Title: TLR1 Toll-like receptor 1 in Homo sapiens

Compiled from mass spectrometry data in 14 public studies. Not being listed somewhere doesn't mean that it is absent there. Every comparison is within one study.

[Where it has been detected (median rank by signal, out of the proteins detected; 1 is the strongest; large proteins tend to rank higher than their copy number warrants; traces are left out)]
- intermediate monocytes: rank 2300 of 4100 (1 study)
- pleura: rank 2900 of 5500 (1 study)
- blood neutrophils: rank 2900 of 5000 (1 study)
- iPSC-derived microglia: rank 3400 of 6700 (2 studies, 2300 to 4600)
- iPSC-derived macrophages: rank 3700 of 7200 (2 studies, 2900 to 4400)
- monocyte-derived macrophages: rank 3900 of 5800 (1 study)
- microglia: rank 4800 of 7200 (1 study)

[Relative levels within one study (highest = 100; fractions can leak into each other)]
- Kupffer cells 100
- REH cells cell surface 100, EBV B lymphoblastoid cells cell surface 35, KOPN-8 cells cell surface 25, SUP-B15 cells cell surface 25, down to BV-173 cells cell surface 11
- MHH-CALL-2 cells 100, MHH-CALL-4 cells 85, Kasumi-10 cells 81, COG-LL-355h cells 73, down to Jurkat cells 8

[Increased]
- human ASC/TERT1 adipose-derived mesenchymal stem cells carrying an empty vector | osteogenic induction for 14 days vs growth medium (day 0), mock control cells | 2.2× (n=3)

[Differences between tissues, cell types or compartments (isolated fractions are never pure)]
- Homo sapiens CD4+ T cells | membrane/organelle fraction vs cytosol, resting cells | 2.1× higher (n=3)